**Uncharacterized protein (CCDC51) in Gallus gallus**

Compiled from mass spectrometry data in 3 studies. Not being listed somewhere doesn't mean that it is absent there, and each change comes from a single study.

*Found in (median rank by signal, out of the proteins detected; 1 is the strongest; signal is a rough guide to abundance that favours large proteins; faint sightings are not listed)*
- DT40 cells; #2300 of 6100 (1 study)
- midbrain; #2500 of 5800 (1 study)
- chondrogenic micromass culture; #3800 of 5900 (1 study)